Title: MGAL_10B009946 (Prefoldin subunit 4) in Mytilus galloprovincialis

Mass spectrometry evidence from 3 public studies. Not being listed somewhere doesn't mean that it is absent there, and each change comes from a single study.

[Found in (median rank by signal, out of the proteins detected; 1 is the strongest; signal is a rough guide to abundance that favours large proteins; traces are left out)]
gill [no. 1300 of 3600 (1 study)]
hemocytes [no. 700 of 1100 (1 study)]
oocytes [no. 1200 of 2700 (1 study)]